== THA2, Probable low-specificity L-threonine aldolase 2 in Arabidopsis thaliana ==

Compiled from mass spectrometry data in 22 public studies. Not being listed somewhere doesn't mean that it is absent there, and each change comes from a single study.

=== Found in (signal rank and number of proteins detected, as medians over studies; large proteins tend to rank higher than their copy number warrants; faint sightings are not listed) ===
• cell suspension culture	rank 750 of 4800 (1 study)
• shoot	rank 2100 of 6000 (3 studies, 540 to 2100)
• root	rank 2300 of 7100 (4 studies, 120 to 2900)
• seedling	rank 2200 of 5400 (9 studies, middle half 1400 to 2700)
• rosette	rank 1700 of 2500 (1 study)
• whole plant	rank 2500 of 4800 (4 studies, 2000 to 5600)
• seed	rank 3700 of 7800 (1 study)

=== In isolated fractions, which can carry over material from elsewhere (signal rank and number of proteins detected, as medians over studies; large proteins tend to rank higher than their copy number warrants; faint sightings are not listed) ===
• cell suspension culture, soluble fraction	rank 1300 of 6000 (1 study)
• seed, polysomes	rank 1700 of 6400 (1 study)

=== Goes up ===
• seeds of Arabidopsis thaliana accession Cvi-0 vs seeds of Arabidopsis thaliana accession Col-0 | Cvi-0 vs Col-0, imbibed seeds, polysomal fraction | 3.2-fold (n=3)
• whole seedlings of Arabidopsis thaliana Col-0 grown 3 days in the dark | 24 h white light vs 0 h (etiolated) | 4.4-fold (n=3)
• whole seedlings of Arabidopsis thaliana Col-0 grown 3 days in the dark | 48 h white light vs 0 h (etiolated) | 10-fold (n=3)
• whole seedlings of Arabidopsis thaliana Col-0 grown 3 days in the dark | 72 h white light vs 0 h (etiolated) | 8-fold (n=3)
• whole Arabidopsis thaliana plants | var1-1 mutant vs wild type, under cold stress at 12 °C | 1.6-fold (n=3)
• Arabidopsis thaliana plants | carbon starvation vs control with carbon, in atg5 knockout | 1.7-fold (n=4)

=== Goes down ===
• seeds of Arabidopsis thaliana accession Cvi-0 | imbibed (48 h) vs after-ripened seeds, monosomal fraction | 2.2-fold (n=3)